**Mus musculus Aak1 AP2-associated protein kinase 1 (entries 1 to 209 of 418)**

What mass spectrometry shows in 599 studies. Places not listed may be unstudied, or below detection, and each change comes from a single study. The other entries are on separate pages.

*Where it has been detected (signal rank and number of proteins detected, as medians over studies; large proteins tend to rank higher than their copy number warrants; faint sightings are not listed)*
ventral tegmental area [rank 220 of 3200 (1 study)]
prefrontal cortex [rank 310 of 5600 (4 studies, 160 to 320)]
thalamus [rank 320 of 5200 (2 studies, 300 to 350)]
dentate gyrus [rank 300 of 3800 (2 studies, 250 to 350)]
medial prefrontal cortex [rank 250 of 2400 (1 study)]
cerebral cortex [rank 360 of 4400 (16 studies, middle half 260 to 530)]
brain [rank 400 of 4400 (48 studies, middle half 270 to 630)]
hippocampus [rank 400 of 4000 (46 studies, middle half 300 to 520)]
striatum [rank 450 of 4700 (11 studies, middle half 390 to 550)]
motor cortex [rank 300 of 2100 (1 study)]
corpus callosum [rank 470 of 5100 (2 studies, 400 to 550)]
frontal cortex [rank 470 of 4200 (3 studies, 220 to 560)]
midbrain [rank 530 of 5100 (1 study)]
mixed forebrain culture [rank 440 of 3300 (1 study)]
hippocampal graft (Homo sapiens with Mus musculus) [rank 680 of 7600 (1 study)]
olfactory bulb [rank 470 of 3600 (3 studies, 160 to 700)]
cultured hippocampal neurons [rank 540 of 4400 (1 study)]
nucleus accumbens [rank 340 of 1700 (4 studies, 200 to 420)]
caudate putamen [rank 320 of 1500 (1 study)]
neural retina [rank 680 of 6200 (2 studies, 470 to 890)]
medial forebrain bundle [rank 340 of 1500 (1 study)]
nucleus pulposus [rank 610 of 4300 (1 study)]
cortex [rank 560 of 3400 (4 studies, 280 to 850)]
ventral mesencephalon [rank 370 of 1500 (1 study)]
spinal cord [rank 580 of 3300 (6 studies, 350 to 1200)]
hippocampal CA pyramidal cell layer [rank 630 of 3800 (1 study)]
peripheral nerve [rank 560 of 2900 (1 study)]
abscess interface (Mus musculus with Staphylococcus aureus) [rank 480 of 2200 (1 study)]
retina [rank 610 of 3100 (15 studies, middle half 390 to 820)]
B16-F10 cells [rank 950 of 7400 (1 study)]
forebrain [rank 760 of 4700 (2 studies, 260 to 1200)]
cardiac outflow tract [rank 900 of 6200 (1 study)]
hypothalamus [rank 720 of 3900 (9 studies, middle half 540 to 780)]
naive CD4+ T cells [rank 700 of 3500 (4 studies, 250 to 1500)]
cerebellum [rank 740 of 3500 (12 studies, middle half 590 to 960)]
ML-1 cells [rank 1000 of 7000 (1 study)]
hippocampal neurons [rank 1100 of 7300 (2 studies, 580 to 1600)]
spleen T cells [rank 740 of 3300 (1 study)]
pancreatic islets [rank 980 of 5700 (6 studies, 730 to 1300)]
forebrain excitatory neurons [rank 890 of 4700 (1 study)]
glomeruli [rank 1300 of 9700 (1 study)]
kidney abscess (Mus musculus with Staphylococcus aureus) [rank 620 of 2100 (1 study)]
liver sinusoidal endothelial cells [rank 1100 of 6500 (1 study)]
kidney cortex [rank 570 of 1800 (1 study)]
embryo head [rank 1200 of 7400 (1 study)]
naive CD8+ T cells [rank 980 of 4700 (2 studies, 870 to 1100)]
cortical neurons (Mus musculus with West Nile virus) [rank 1000 of 4800 (1 study)]
intestinal crypts [rank 940 of 4100 (1 study)]
brainstem [rank 1100 of 5000 (2 studies, 1000 to 1100)]
primary neurons [rank 1500 of 9200 (1 study)]
Purkinje cells [rank 810 of 2600 (1 study)]
sciatic nerve [rank 1200 of 5500 (6 studies, 360 to 1600)]
hippocampal slice culture [rank 700 of 1800 (1 study)]
lung fibroblasts [rank 1400 of 7100 (1 study)]
natural killer cells [rank 1200 of 4600 (2 studies, 850 to 1500)]
CD4+ T cells [rank 1400 of 6600 (8 studies, middle half 1300 to 1500)]
cortical neurons [rank 1300 of 5200 (8 studies, middle half 880 to 1600)]
dorsal root ganglion [rank 1600 of 7900 (3 studies, 460 to 1700)]
dentate gyrus granule cell layer [rank 1100 of 3700 (1 study)]
liver endothelial cells [rank 1200 of 4100 (1 study)]
Th2 cells [rank 1600 of 7200 (2 studies, 980 to 2200)]
cytotoxic T cells [rank 1500 of 6600 (5 studies, 1400 to 1700)]
podocytes [rank 1400 of 5500 (2 studies, 1200 to 1600)]
splenic CD4+ T cells [rank 780 of 1700 (1 study)]
cortico-hippocampal neurons [rank 1200 of 3800 (1 study)]
γδT17 cells [rank 1500 of 6100 (1 study)]
CD8+ T cells [rank 1600 of 6600 (13 studies, middle half 1400 to 2200)]
spinal cord neural stem cells [rank 1500 of 5400 (1 study)]
BMA3.1A7 cells [rank 1500 of 5500 (1 study)]
skin fibroblasts [rank 1500 of 5400 (1 study)]
mast cells [rank 1700 of 6600 (1 study)]
kidney glomerulus [rank 2000 of 8800 (1 study)]
lung tumor [rank 1500 of 5000 (2 studies, 1300 to 1700)]
Ba/F3 cells [rank 1600 of 5700 (1 study)]
lens fiber cells [rank 1000 of 2300 (1 study)]
colon epithelial cells [rank 1800 of 6800 (3 studies, 1600 to 2100)]
thymus [rank 2000 of 7800 (3 studies, 980 to 2000)]
pericytes [rank 1600 of 5000 (1 study)]
spermatocytes [rank 1900 of 7000 (1 study)]
MH22a cells [rank 1800 of 6300 (1 study)]
glomerulus [rank 1800 of 6100 (3 studies, 1100 to 2100)]
lung [rank 1800 of 6000 (16 studies, middle half 1400 to 2300)]
induced regulatory T cells [rank 1500 of 3800 (1 study)]
lens [rank 1300 of 3100 (2 studies, 1200 to 1400)]
T cells [rank 1700 of 5100 (4 studies, 860 to 1800)]
pancreas [rank 2000 of 7000 (3 studies, 760 to 3000)]
circle of Willis [rank 1500 of 4000 (1 study)]
B16 cells [rank 1800 of 5600 (1 study)]
thoracic aorta [rank 2200 of 7900 (1 study)]
astrocytes [rank 2000 of 6800 (2 studies, 1600 to 2500)]
spinal cord stem cell cultures [rank 1700 of 4900 (1 study)]
NCU10K cells [rank 1500 of 3600 (1 study)]
reprogrammed hepatocytes [rank 1500 of 3800 (1 study)]
reticulocytes [rank 1100 of 2000 (1 study)]
lung neutrophils [rank 1600 of 4200 (1 study)]
bone marrow-derived macrophages [rank 2000 of 6200 (8 studies, middle half 1600 to 2400)]
blood myeloid cells [rank 2000 of 6000 (1 study)]
muscle stem cells [rank 2000 of 5900 (2 studies, 1600 to 2400)]
spleen [rank 2200 of 7000 (10 studies, middle half 1800 to 2400)]
bEnd.3 cells [rank 1900 of 5300 (2 studies, 1800 to 2000)]
stomach [rank 2300 of 7700 (3 studies, 2200 to 2700)]
left ventricle [rank 1800 of 4800 (5 studies, 1400 to 2300)]
neural stem cells [rank 2100 of 6500 (2 studies, 1400 to 2900)]
lymph node T cells [rank 2200 of 7000 (1 study)]
E0771 cells [rank 2100 of 6000 (1 study)]
glomerular endothelial cells [rank 1700 of 4000 (1 study)]
activated CD4+ T cells [rank 1800 of 4600 (2 studies, 1800 to 1900)]
immortalized bone marrow-derived macrophages [rank 1700 of 3900 (4 studies, 1200 to 1900)]
right atrium [rank 2000 of 5500 (2 studies, 1600 to 2400)]
heart left ventricle [rank 2000 of 5000 (3 studies, 1800 to 2000)]
late 1-cell embryo [rank 2000 of 5200 (2 studies, 950 to 3100)]
RIL-175 cells [rank 1200 of 1900 (1 study)]
spleen B cells [rank 2100 of 5900 (2 studies, 1900 to 2400)]
left atrium [rank 2000 of 5300 (2 studies, 1600 to 2400)]
tendon [rank 1700 of 3600 (1 study)]
B cells [rank 2200 of 6000 (3 studies, 2200 to 2300)]
late 2-cell embryo [rank 2000 of 5200 (2 studies, 1000 to 3000)]
Hoxb8-derived macrophages [rank 2000 of 5100 (2 studies, 2000 to 2100)]
iKras PDAC cells [rank 2000 of 5100 (1 study)]
activated B cells [rank 2500 of 7800 (2 studies, 2400 to 2600)]
brain endothelial cells [rank 2000 of 4900 (4 studies, 1700 to 2400)]
C2C12 cells [rank 2300 of 6100 (2 studies, 1800 to 2700)]
calvarial osteoblasts [rank 2000 of 4800 (1 study)]
tenocytes [rank 2300 of 6200 (1 study)]
cultured microglia [rank 2500 of 7000 (1 study)]
blood progenitor cells [rank 2700 of 8300 (1 study)]
embryonic fibroblasts [rank 2400 of 6400 (21 studies, middle half 2200 to 2600)]
posterior presomitic mesoderm [rank 2600 of 7400 (1 study)]
AML12 cells [rank 2300 of 5800 (2 studies, 1900 to 2700)]
blood basophils [rank 1800 of 3700 (1 study)]
large intestine [rank 2600 of 7300 (1 study)]
fibroblasts [rank 2400 of 6400 (2 studies, 2000 to 2800)]
LM3 cells [rank 2300 of 5800 (1 study)]
T-cell blasts [rank 2000 of 4100 (1 study)]
J774A.1 cells [rank 2400 of 5900 (1 study)]
3T3-L1 adipocytes [rank 1700 of 3000 (1 study)]
mesangial cells [rank 1800 of 3500 (1 study)]
embryonic cerebral cortex [rank 2400 of 6200 (2 studies, 2400 to 2500)]
hepatocytes [rank 2700 of 7700 (2 studies, 2100 to 3400)]
sublingual gland [rank 1900 of 3900 (1 study)]
neocortex [rank 2200 of 5100 (1 study)]
mammary tumor cells [rank 1600 of 2700 (1 study)]
Th17 cells [rank 2500 of 6000 (1 study)]
kidney [rank 2400 of 5800 (18 studies, middle half 2000 to 2800)]
RAW264.7 cells [rank 2300 of 5300 (3 studies, 1700 to 2900)]
marginal zone B cells [rank 2300 of 4900 (1 study)]
splenic marginal zone B cells [rank 2300 of 4900 (1 study)]
round spermatids [rank 2700 of 7000 (1 study)]
MII oocytes [rank 2400 of 5200 (2 studies, 1500 to 3200)]
cecum [rank 2100 of 4200 (1 study)]
NIH-3T3 cells [rank 2400 of 5300 (6 studies, 600 to 3400)]
somites [rank 2800 of 7500 (1 study)]
bone marrow neutrophils [rank 2100 of 4100 (2 studies, 1800 to 2400)]
anterior presomitic mesoderm [rank 2800 of 7500 (1 study)]
primary myoblasts [rank 2500 of 6000 (1 study)]
right ventricle [rank 2300 of 4900 (3 studies, 1900 to 2400)]
bone marrow pro/pre-B cells [rank 2100 of 4200 (1 study)]
submandibular gland [rank 2100 of 3900 (1 study)]
gonadal white adipocytes [rank 2900 of 7600 (1 study)]
activated splenocytes [rank 2400 of 5000 (1 study)]
MEF cells [rank 2400 of 5100 (1 study)]
aorta [rank 2300 of 4600 (2 studies, 2000 to 2700)]
spermatogonia [rank 2900 of 7300 (1 study)]
Pfa1 cells [rank 2200 of 4100 (1 study)]
heart [rank 2300 of 4300 (20 studies, middle half 1700 to 2400)]
leukemia stem cells [rank 2700 of 6100 (2 studies, 2100 to 3300)]
GT1-7 cells [rank 2100 of 3700 (1 study)]
lung adenocarcinoma cells [rank 2600 of 5500 (1 study)]
gonadal adipose tissue [rank 2800 of 6400 (1 study)]
mammary xenograft tumor (Homo sapiens with Mus musculus) [rank 3200 of 8100 (1 study)]
small intestine epithelium [rank 2500 of 4900 (1 study)]
preosteoclasts [rank 2600 of 5600 (1 study)]
MIN6 cells [rank 2700 of 5600 (2 studies, 2100 to 3300)]
neural progenitor cells [rank 2400 of 4600 (2 studies, 1500 to 3400)]
intestine [rank 3100 of 7600 (3 studies, 2500 to 3900)]
spinal cord macrophages [rank 3300 of 8400 (1 study)]
ovary [rank 3000 of 6900 (2 studies, 2900 to 3000)]
lineage-negative bone marrow cells [rank 2300 of 4000 (1 study)]
Neuro-2a cells [rank 3100 of 7200 (2 studies, 2900 to 3300)]
paw skin [rank 3000 of 6900 (2 studies, 3000 to 3100)]
peritoneal macrophages [rank 3000 of 6800 (1 study)]
femur [rank 2900 of 6200 (1 study)]
proximal colon [rank 2900 of 5900 (1 study)]
head [rank 2800 of 5800 (1 study)]
distal colon [rank 2900 of 6000 (1 study)]
small intestine [rank 2900 of 6000 (2 studies, 2200 to 3600)]
testis [rank 3000 of 6600 (6 studies, 910 to 4300)]
diaphragm [rank 2900 of 6100 (1 study)]
MutuDC cells [rank 3000 of 6400 (1 study)]
inhibitory forebrain neurons [rank 2300 of 3800 (1 study)]
macrophages [rank 2800 of 5500 (2 studies, 2400 to 3200)]
cortical astrocytes [rank 3100 of 6500 (1 study)]
bone marrow-derived dendritic cells [rank 2200 of 3200 (1 study)]
small cell lung cancer cells [rank 2900 of 5700 (1 study)]
skeletal muscle [rank 3100 of 6500 (3 studies, 2400 to 5200)]
bone marrow [rank 3400 of 7600 (2 studies, 2900 to 3800)]
subcutaneous white adipose tissue [rank 3000 of 6100 (3 studies, 1700 to 3100)]
blastocyst [rank 2800 of 5200 (2 studies, 2100 to 3500)]
Hepa 1-6 cells [rank 3000 of 6100 (2 studies, 2900 to 3200)]
pancreatic cancer cells [rank 3300 of 7100 (1 study)]
Paneth cells (Mus musculus with Salmonella enterica) [rank 2600 of 4600 (1 study)]
BV-2 cells [rank 3300 of 7100 (2 studies, 3200 to 3400)]
mIMCD-3 cells [rank 2800 of 5100 (2 studies, 2700 to 2900)]
fetal liver HSPCs [rank 2400 of 3800 (1 study)]
cardiomyocytes [rank 3000 of 5800 (2 studies, 2400 to 3600)]
oocytes [rank 2400 of 3700 (3 studies, 1900 to 2500)]
preMegE bone marrow progenitors [rank 2600 of 4200 (1 study)]
CLU177 cells [rank 2500 of 4100 (1 study)]
kidney tubules [rank 3100 of 6100 (2 studies, 2800 to 3400)]